## TCDM_02435 Coatomer subunit alpha, Trypanosoma cruzi

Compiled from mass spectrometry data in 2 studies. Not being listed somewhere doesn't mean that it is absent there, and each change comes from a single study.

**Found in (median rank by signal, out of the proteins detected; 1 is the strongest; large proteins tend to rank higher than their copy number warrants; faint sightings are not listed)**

* cultured cells (Trypanosoma cruzi with Rattus norvegicus)	rank 260 of 3100 (1 study)
* cultured cells	rank 410 of 3400 (2 studies, 400 to 420)

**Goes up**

* metacyclic trypomastigotes vs epimastigotes [Trypanosoma cruzi Sylvio X10 metacyclic trypomastigotes purified from culture vs Trypanosoma cruzi Sylvio X10 epimastigotes from axenic culture]: 1.3-fold (n=4)
* amastigotes vs epimastigotes [Trypanosoma cruzi Sylvio X10 amastigotes purified from infected H9-C2 cardiomyocyte cultures vs Trypanosoma cruzi Sylvio X10 epimastigotes from axenic culture]: 1.6-fold (n=4)
* cell-derived trypomastigotes vs epimastigotes [Trypanosoma cruzi Sylvio X10 cell culture-derived trypomastigotes from infected H9-C2 cardiomyocyte cultures vs Trypanosoma cruzi Sylvio X10 epimastigotes from axenic culture]: 1.7-fold (n=4)